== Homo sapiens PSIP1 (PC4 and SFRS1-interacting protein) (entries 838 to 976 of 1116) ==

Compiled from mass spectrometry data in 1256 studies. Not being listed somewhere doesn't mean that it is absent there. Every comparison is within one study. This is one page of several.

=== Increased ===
* human HFF-1 foreskin fibroblasts; HCMV infection (72 h) vs mock, in ZAP knockout cells: 1.5× (n=4)
* human induced pluripotent stem cells 201B7 vs human dermal fibroblasts HDF1388 in culture; iPSC 201B7 vs parental dermal fibroblasts: 4.2× (n=3)
* small extracellular vesicles from the supernatant of human iPSC-derived astrocytes; JC polyomavirus infection (day 21) vs mock infection: quantified only in JCPyV D21 (n=4)
* small extracellular vesicles from the supernatant of human iPSC-derived astrocytes; JC polyomavirus infection (day 28) vs mock infection: quantified only in JCPyV D28 (n=4)
* human K029A melanoma cells; chronic BRAF-inhibitor resistant vs parental, both DMSO-treated: 1.5× (n=3)
* liver tissue from patients with hepatocellular carcinoma; hepatocellular carcinoma tumor vs adjacent non-tumor tissue: 1.9× (n=124)
* formalin-fixed paraffin-embedded liver tissue from patients with hepatocellular carcinoma; lymphocyte-rich hepatocellular carcinoma vs adjacent normal tissue: 3.5× (n=13)
* early-stage non-small cell lung cancer tumours; large cell neuroendocrine carcinoma vs adenocarcinoma: 2.7× (n=10)
* human MCF-7 breast cancer cells FACS-sorted from 3D spheroids; co-culture with neural progenitor cells vs spheroids alone: 1.7× (n=4)
* human primary myoblasts from quadriceps muscle; Zika virus Pf13 (48 h) vs mock-infected: quantified only in Pf13 48 h (n=3)
* human PaTu-8988T pancreatic cancer cells; 5 uM brequinar (24 h) vs DMSO: 1.3× (n=3)
* human RD-ES Ewing sarcoma cells with doxycycline-inducible EWSR1-FLI1 shRNA; doxycycline-induced EWSR1-FLI1 knockdown vs untreated: 1.8× (n=3)
* in vitro differentiated human SGBS adipocytes; 10 µM TBBPA vs DMSO (8 days): 2.7× (n=4)
* in vitro differentiated human SGBS adipocytes; 10 µM TCBPA vs DMSO (8 days): 2.3× (n=4)
* patient-derived SU-DIPGXIII diffuse midline glioma cells; FB23-2 (8 µM, 24 h) vs DMSO: 1.9× (n=3)
* human SW620 colorectal cancer cells; oxaliplatin vs untreated, both with scramble siRNA: 4.8× (n=3)
* human SW620 colorectal cancer cells; oxaliplatin vs untreated, both with OGT knockdown: 3.1× (n=3)
* culture supernatant of human THP-1 cells; TNF plus cycloheximide (24 h) vs before treatment: 2× (n=4)
* PMA-differentiated human THP-1 macrophages; MVA infection (12 h) vs mock-infected (12 h): 1.4× (n=2)
* PMA-differentiated human THP-1 macrophages; MVA infection with cytosine arabinoside (12 h) vs mock-infected (12 h): 1.4× (n=2)
* culture supernatant of human U937 cells; TNF plus Smac mimetic plus IDN-6556 (7 h) vs untreated: 2.6× (n=4)

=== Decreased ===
* human 1BR3-hTERT immortalized fibroblasts; 6 Gy irradiation (48 h) vs untreated, in PBRM1 knockout cells: 1.6× (n=2)
* human 22Rv1 prostate cancer cells; PeS-9 (4 µM, 48 h) vs DMSO vehicle: 1.5× (n=3)
* human A1847 ovarian cancer cells; dBET6-resistant vs parental: 1.6× (n=4)
* human A549 lung adenocarcinoma cells; bleomycin (60 ug/mL, 72 h) vs DMSO control: 2.1× (n=5)
* human A549 lung carcinoma cells; cisplatin vs dimethylformamide vehicle: 1.5× (n=5)
* primary B cells isolated from human peripheral blood and cultured; EBV infection (2 days) vs uninfected: 1.7× (n=3)
* primary B cells isolated from human peripheral blood and cultured; EBV infection (4 days) vs uninfected: 1.8× (n=3)
* primary B cells isolated from human peripheral blood and cultured; EBV infection (7 days) vs uninfected: 1.6× (n=3)
* primary B cells isolated from human peripheral blood and cultured; EBV infection (28 days) vs uninfected: 1.4× (n=3)
* human bone marrow-derived mesenchymal stromal cells expanded in culture; adipogenic differentiation (14 days) vs undifferentiated: 2.5× (n=5)
* primary normal human bronchial epithelial cells (NHBE) grown in culture; SARS-CoV-2 infection vs mock, both vehicle-treated: 1.6× (n=6)
* brain microvessels isolated from post-mortem human cortex; development group (neonates and infants) vs children and adults: 2× (n=10)
* human cerebral organoids derived from stem cells; day 70 vs day 0 of differentiation: 1.3× (n=4)
* human cerebral organoids derived from stem cells; day 120 vs day 0 of differentiation: 1.4× (n=4)
* primary chronic lymphocytic leukemia B cells from peripheral blood of patients, cultured ex vivo; 96 h after BCR stimulation vs before stimulation: 1.5× (n=6)
* differentiated epithelial cells of human colon organoids grown in vitro vs stem cells of human colon organoids grown in vitro; differentiated cells vs stem cells: 1.8× (n=3)
* 10-week cortical organoids differentiated from human induced pluripotent stem cells vs human induced pluripotent stem cells (UCLiOO017-A-1 line); cortical organoids (BrainPhys medium) vs undifferentiated iPSCs: 4.8× (n=3)
* adipocytes differentiated in culture from stromal vascular fraction cells of human subcutaneous adipose tissue; rosiglitazone vs solvent control: 1.6× (n=7)
* embryoid bodies differentiated from human HS980 embryonic stem cells vs human HS980 embryonic stem cells; embryoid body differentiation vs undifferentiated stem cells: 1.8× (n=3)
* pan-cytokeratin-positive keratinocytes laser-microdissected from FFPE skin biopsies of people; toxic epidermal necrolysis vs healthy skin: 1.8× (n=5)
* microdissected parenchymal regions of pancreas from pancreatic ductal adenocarcinoma patients; neoplastic parenchyma vs histologically healthy acinar parenchyma: 1.9× (n=9)
* acid-extracted nuclear proteins from human H9 embryonic stem cells; naive (passage 12 of conversion) vs primed hESCs: 3.5× (n=4)
* acid-extracted nuclear proteins from human H9 embryonic stem cells; passage 6 of conversion vs primed hESCs: 2.9× (n=4)
* acid-extracted nuclear proteins from human H9 embryonic stem cells; passage 9 of conversion vs primed hESCs: 2.8× (n=4)
* human HCT116 colorectal cancer cells; BRG1 knockout after 8 months vs early time point: 1.3× (n=2)
* urea-soluble insoluble fraction of human HEK293 cells transfected with huntingtin exon 1 constructs; Httex1 72Q vs Httex1 16Q: 1.9× (n=3)
* AIFM1 complex size-exclusion fractions (100-200 kDa) of lysates from human HEK293T cells; AIFM1 knockout vs wild type: quantified only in Wild type (n=4)
* human HEK293T cells; MG132 vs DMSO in cysteine-free medium: 1.9× (n=4)
* human induced pluripotent stem cells undergoing hepatogenic differentiation; day 12 of hepatogenic differentiation vs day 0 undifferentiated: 10× (n=4)
* human induced pluripotent stem cells undergoing hepatogenic differentiation; day 12 of HC3X differentiation vs day 0 undifferentiated: 17× (n=4)
* human induced pluripotent stem cells undergoing hepatogenic differentiation; day 20 of HC3X differentiation vs day 0 undifferentiated: 17× (n=4)
* human HL-60 acute myeloid leukemia cells; venetoclax-azacitidine resistant subline vs parental: 1.6× (n=4)
* human Hs578T breast cancer cells; CD44 siRNA knockdown vs control: 1.6× (n=3)
* human hTERT RPE-1 retinal pigment epithelial cells; ionizing radiation-induced senescence vs proliferating cells: 4.2× (n=4)
* NP-40-insoluble fraction of human IMR90 lung fibroblasts; replicative senescent vs proliferative: 2.1× (n=4)
* NP-40-insoluble fraction of human IMR90 lung fibroblasts; replicative senescent vs proliferative, both ATP-supplemented: 2× (n=4)
* NP-40-soluble fraction of human IMR90 lung fibroblasts; replicative senescent vs proliferative: 1.6× (n=4)
* NP-40-soluble fraction of human IMR90 lung fibroblasts; replicative senescent vs proliferative, both ATP-supplemented: 1.7× (n=4)
* total lysate of human IMR90 lung fibroblasts; replicative senescent vs proliferative: 1.7× (n=4)
* proliferative early-passage human IMR90 lung fibroblasts; Inflachromene (5 days) vs untreated: 3.9× (n=3)
* human IMR90 lung fibroblasts; replicative senescence vs proliferative cells: 1.5× (n=4)
* induced hepatocytes differentiated from human iPSCs in culture vs human induced pluripotent stem cells; induced hepatocytes vs iPSCs, both control: 4.6× (n=5)
* human iPSC-derived NGN2-induced glutamatergic neurons; differentiation time point 10 vs time point 1: 2.1× (n=2)
* H9 human embryonic stem cells differentiating into induced neurons by NGN2 induction; day 1 vs day 0 of neuronal differentiation: 1.3× (n=2)
* H9 human embryonic stem cells differentiating into induced neurons by NGN2 induction; day 2 vs day 0 of neuronal differentiation: 2.1× (n=2)
* H9 human embryonic stem cells differentiating into induced neurons by NGN2 induction; day 4 vs day 0 of neuronal differentiation: 2.4× (n=2)
* H9 human embryonic stem cells differentiating into induced neurons by NGN2 induction; day 6 vs day 0 of neuronal differentiation: 2.7× (n=2); this study has 3 more such comparisons
* human iPSC-derived NGN2-induced glial-free excitatory neurons (igNeurons) differentiated from iPSCs; day 40 neurons vs undifferentiated iPSCs: 2.1× (n=3)
* human iPSC-derived cells carrying doxycycline-inducible NGN2, cultured feeder-free; day 7 of neuronal induction vs undifferentiated iPSCs: 2.9× (n=3)
* human iPSC-derived cells carrying doxycycline-inducible NGN2, cultured feeder-free; day 14 of neuronal induction vs undifferentiated iPSCs: 2.9× (n=3)
* human iPSC-derived cardiomyocytes; day 60 vs day 5 of maturation, wild type: 4.9× (n=3)
* human iPSC-derived cardiomyocytes; day 60 vs day 5 of maturation, cTnC D65A mutant: 2× (n=3)
* human iPSC-derived endothelial cells vs human induced pluripotent stem cells; iPSC-derived endothelial cells (day 21) vs undifferentiated iPSCs: 21× (n=3)
* human induced pluripotent stem cells differentiated into keratinocytes in culture; day 17 of differentiation vs day 0: 6.2× (n=5)
* human KOLF2.1J iPSCs differentiated into neurons in culture; day 7 of neuronal differentiation vs undifferentiated iPSCs: 1.5× (n=5)
* human KOLF2.1J iPSCs differentiated into neurons in culture; day 10 of neuronal differentiation vs undifferentiated iPSCs: 1.9× (n=5)
* human KOLF2.1J iPSCs differentiated into neurons in culture; day 14 of neuronal differentiation vs undifferentiated iPSCs: 2.1× (n=5)
* human KOLF2.1J iPSCs differentiated into neurons in culture; day 21 of neuronal differentiation vs undifferentiated iPSCs: 2.2× (n=5)
* human KOLF2.1J iPSCs differentiated into neurons in culture; day 28 of neuronal differentiation vs undifferentiated iPSCs: 1.8× (n=5)
* human NGN3-inducible iPSC-derived neurons (NGN3m line) differentiated in culture; day 3 vs day 0 of doxycycline-induced NGN3 differentiation: 1.8× (n=3)
* human NGN3-inducible iPSC-derived neurons (NGN3m line) differentiated in culture; day 5 vs day 0 of doxycycline-induced NGN3 differentiation: 2× (n=3)
* human Ff-I01 iPSCs differentiated into hepatocyte-like cells in 2D culture; day 9 of differentiation vs day 0 iPSCs: 1.6× (n=3)
* human Ff-I01 iPSCs differentiated into hepatocyte-like cells in 2D culture; day 11 of differentiation vs day 0 iPSCs: 2.1× (n=3)
* human Ff-I01 iPSCs differentiated into hepatocyte-like cells in 2D culture; day 13 of differentiation vs day 0 iPSCs: 4.5× (n=3)
* human Ff-I01 iPSCs differentiated into hepatocyte-like cells in 2D culture; day 17 of differentiation vs day 0 iPSCs: 7.6× (n=2)
* human Ff-I01 iPSCs differentiated into hepatocyte-like cells in 2D culture; day 21 of differentiation vs day 0 iPSCs: 12× (n=3)
* human jejunal enteroids derived from adult stem cells; basal-out suspension culture vs Matrigel culture, both in differentiation medium for 6 days: 1.7× (n=4)
* human jejunal enteroids derived from adult stem cells; apical-out suspension culture vs Matrigel culture, both in differentiation medium for 6 days: 2.4× (n=4)
* lysosomes isolated by Lyso-IP from human K562 CRISPRi cells (total lysosomal extract); ATP6V1E1 knockdown vs non-targeting control: 2.2× (n=3)
* human K562 chronic myeloid leukemia cells and their imatinib-resistant derivative ImR; imatinib-resistant ImR vs parental K562, both drug-free: 1.4× (n=4)
* immortalized human KM155C25 skeletal muscle satellite cells; differentiation day 3 (72 h) vs proliferating myoblasts (day -1): 1.5× (n=3)
* immortalized human KM155C25 skeletal muscle satellite cells; differentiation day 4 (96 h) vs proliferating myoblasts (day -1): 1.7× (n=3)
* human LNCaP prostate cancer cells vs human RWPE-1 benign prostate epithelial cells; LNCaP prostate cancer cells vs benign RWPE-1 cells, both in MEM: 2.1× (n=3)
* human LNCaP cells grown in charcoal-stripped serum medium; 10 nM R1881 vs ethanol vehicle: 2.2× (n=3)
* airway cells laser-microdissected from human lung tissue sections; fibrotic honeycomb airways vs non-fibrotic control airways: 1.6× (n=6)
* monocyte-derived myeloid cells from healthy human blood donors vs monocytes from healthy human blood donors; M1 macrophages vs monocytes: 1.8× (n=3)
* human MCF10A cells; TGF-β1 (10 days) vs untreated: 1.6× (n=2)
* human MDA-MB-231 breast cancer cells; palbociclib (7 days) vs DMSO, in serum-containing medium: 2.9× (n=2)
* human MDA-MB-231 breast cancer cells; palbociclib (7 days) vs DMSO, serum-free medium for the last 24 h: 3.2× (n=3)
* human MDA-MB-231 breast cancer cells vs human MCF-10A breast epithelial cells; MDA-MB-231 triple-negative breast cancer cells vs non-tumorigenic MCF-10A cells: 1.6× (n=9)
* Mel-167 circulating melanoma tumor cell line with doxycycline-inducible CTTN shRNA; doxycycline-induced CTTN knockdown vs uninduced: 2.1× (n=3)
* WHO grade I meningioma tumour tissue from patients; formalin-fixed paraffin-embedded vs fresh frozen preservation: 1.5× (n=8)
* human iPSC-derived patterned motor neurons; differentiation time point 10 vs time point 1: 2.5× (n=2)
* primary human myotubes differentiated in culture from skeletal muscle myoblasts in serum-free medium; IGF1 supplementation vs none, day 7 of differentiation: 1.7× (n=4)
* human OE33 oesophageal adenocarcinoma cells; radioresistant OE33R vs parental radiosensitive OE33P: 2× (n=4)
* pancreatic cells differentiated in vitro from human embryonic stem cell line HUES8; day 59 duct-like organoids vs day 13 pancreatic progenitors: 2.1× (n=3)
* human ReNcell neural stem cells differentiated into neurons; day 18 vs day 0 of neuronal induction, 2D culture: 1.4× (n=2)
* human ReNcell neural stem cells differentiated into neurons; day 8 vs day 0 of neuronal induction, 3D culture: 1.4× (n=2)
* human ReNcell neural stem cells differentiated into neurons; day 18 vs day 0 of neuronal induction, 3D culture: 1.8× (n=2)
* human RPE1 cells arrested in G1 with palbociclib; palbociclib 6 days vs 2 days: 1.4× (n=3)
* human RPE1 cells arrested in G1 with palbociclib; palbociclib alone (enlarged) vs palbociclib plus Torin1 for 6 days: 1.5× (n=3)
* human RPE1 cells arrested in G1 with palbociclib; enlarged cells vs contact-inhibited cells, both in palbociclib for 6 days: 1.3× (n=3)
* human SH-SY5Y neuroblastoma cells; differentiation for 10 days vs undifferentiated, wild type: 2.2× (n=3)
* full-thickness skin biopsies from leg wounds of healthy older adults; 2 days after wounding vs 1 day after wounding: 1.7× (n=14)
* full-thickness skin biopsies from leg wounds of healthy older adults; 7 days after wounding vs 1 day after wounding: 2.1× (n=14)
* PMA-differentiated human THP-1 macrophages vs human THP-1 cells; PMA-differentiated M0 macrophages vs undifferentiated THP-1 monocytes: 3.8× (n=3)
* human UM-Chor1 chordoma cells expressing Cas9; TBXT-inhibiting DARPin D4 vs control DARPin E3_5, both with non-targeting sgRNA: 1.5× (n=3)
* human UM-Chor1 chordoma cells expressing Cas9; TBXT-inhibiting DARPin D4 vs control DARPin E3_5, both with IGFBP3 knockout: 1.6× (n=3)
* human WERI-RB1 retinoblastoma cells; etoposide-resistant WERI-ETOR vs parental WERI-RB1: 1.8× (n=5)
* human WI-38 fibroblast cells; aging vs control: 4.7×

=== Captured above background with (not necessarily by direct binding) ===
* co-immunoprecipitations from human A549-ACE2 cells; anti-SND1 pull-down vs IgG, uninfected cells: 3.1× (n=2)
* co-immunoprecipitations from human A549-ACE2 cells; anti-SND1 pull-down vs IgG, SARS-CoV-2 infected cells: 2.7× (n=2)
* immunoprecipitates from human chronic lymphocytic leukemia cells vs immunoprecipitates from human B-cell lysates; TCL1A antibody pull-down vs IgG isotype control: 13× (n=3)
* Strep-Tactin pull-downs from human cultured cells (parental or stably expressing tagged NUP98 fusion proteins); NUP98-PSIP1 p52 pull-down vs parental cells pull-down: quantified only in NUP98-PSIP1 (n=2)
* streptavidin pull-downs of biotinylated proteins from fixed human cultured cells; 45S rRNA FISH+ labeling vs control: quantified only in 45S rRNA FISH+ (n=3)
* chromatin immunoprecipitates from doxycycline-induced human H9-TCF7L1 embryonic stem cells; anti-FLAG (FLAG-TCF7L1) pull-down vs IgG control: 6.1× (n=3)
* anti-GFP pull-downs from human HCT116 cells; UTP4-GFP pull-down vs control: 6.1× (n=3)
* anti-GFP pull-downs from human HCT116 cells; TSR1-GFP pull-down vs untagged control: 2.6× (n=3)
* anti-GFP pull-downs from human HCT116 cells; PES1-GFP pull-down vs untagged control: 4.5× (n=5)
* anti-FLAG pull-downs from human HEK293 cells stably expressing FLAG-HA-tagged proteins; KAT6A wild-type pull-down vs GFP alone: quantified only in KAT6A wild-type (n=2)
* GFP-Trap pull-downs from nuclear-enriched extracts of human HEK293 Flp-In T-REx cells; eGFP-FAN1 pull-down vs parental cells without GFP-FAN1: 4.5× (n=4)
* pull-downs with recombinant AMP-Rlig1 from lysates of human HEK293 Rlig1-knockout cells vs pull-downs with beads alone from lysates of human HEK293 Rlig1-knockout cells; AMP-Rlig1 pull-down vs bead control, unstressed cells: 14× (n=3)
* pull-downs with recombinant K57A-Rlig1 from lysates of human HEK293 Rlig1-knockout cells vs pull-downs with beads alone from lysates of human HEK293 Rlig1-knockout cells; K57A-Rlig1 pull-down vs bead control, unstressed cells: 4× (n=3)
* pull-downs with recombinant AMP-Rlig1 from lysates of human HEK293 Rlig1-knockout cells vs pull-downs with beads alone from lysates of human HEK293 Rlig1-knockout cells; AMP-Rlig1 pull-down vs bead control, menadione-treated cells: 15× (n=3)
* pull-downs with recombinant K57A-Rlig1 from lysates of human HEK293 Rlig1-knockout cells vs pull-downs with beads alone from lysates of human HEK293 Rlig1-knockout cells; K57A-Rlig1 pull-down vs bead control, menadione-treated cells: 7.2× (n=3)
* pull-downs from the nuclear fraction of DSP-crosslinked human HEK293-F cells; anti-CCT3 IP vs mock IgG IP, nuclear fraction: quantified only in nucleus CCT3 (n=4)
* human HEK293T cells, nucleus proximity-labeling samples; BmTyr with Cu labeling vs untransfected: 6.3× (n=3)
* streptavidin pull-downs of biotinylated proteins from human HEK293T cells; N-terminal BirA-PAX3-FOXO1 proximity labelling vs BirA alone: 2.9× (n=4)